# Drosophila melanogaster Paics – Bifunctional phosphoribosylaminoimidazole carboxylase/phosphoribosylaminoimidazole succinocarboxamide synthetase [Q9I7S8]

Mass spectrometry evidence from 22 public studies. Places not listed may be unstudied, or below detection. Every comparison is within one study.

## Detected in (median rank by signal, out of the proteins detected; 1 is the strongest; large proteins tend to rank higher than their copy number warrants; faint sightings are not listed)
S2 cells (Drosophila melanogaster with Cricket paralysis virus): #54 of 750 (2 studies, 39 to 70)
prepupa: #170 of 6900 (1 study)
S2 cells: #81 of 1400 (1 study)
head: #210 of 4600 (4 studies, 85 to 340)
S2R+ cells: #290 of 4200 (1 study)
whole body: #290 of 3100 (3 studies, 97 to 290)
larva: #410 of 5100 (2 studies, 400 to 420)
preblastoderm embryo extract: #300 of 2500 (1 study)
flight muscle: #400 of 2200 (1 study)
embryo: #550 of 1600 (1 study)
testis: #1100 of 5700 (1 study)
female reproductive tract: #910 of 1700 (1 study)
male accessory gland: #940 of 1500 (1 study)
midgut: #1400 of 2400 (1 study)

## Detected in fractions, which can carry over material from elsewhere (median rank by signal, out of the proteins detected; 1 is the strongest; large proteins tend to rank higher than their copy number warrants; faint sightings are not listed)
S2 cells, lipid droplets: #270 of 4100 (1 study)
L2-4 cells, soluble nuclear extract: #330 of 3800 (1 study)
L2-4 cells, cytoplasm: #310 of 3300 (1 study)
L2-4 cells, chromatin: #500 of 3400 (1 study)
L2-4 cells, membranes: #590 of 3900 (1 study)
brain, mitochondria: #440 of 2000 (1 study)

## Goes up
salm knockdown vs wild type, in indirect flight muscles of adult Drosophila melanogaster: 1.5× (n=2)

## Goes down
heterozygous dilp1 mutation vs mtDNA mutator alone, in whole third instar Drosophila melanogaster larvae: 1.8× (n=4)

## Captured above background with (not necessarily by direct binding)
Golgi Mgat2-TurboID vs lacZ control without TurboID, in biotinylated proteins pulled down from larval hemolymph of Drosophila melanogaster expressing a biotin ligase in the fat body: quantified only in Golgi Mgat2-TurboID (n=3)
Golgi Mgat2-TurboID vs cytosolic V5-TurboID, in biotinylated proteins pulled down from larval hemolymph of Drosophila melanogaster expressing a biotin ligase in the fat body: 3.8× (n=3)
ER BirA*G3-ER vs lacZ control without TurboID, in biotinylated proteins pulled down from larval hemolymph of Drosophila melanogaster expressing a biotin ligase in the fat body: quantified only in ER BirA*G3 (n=3)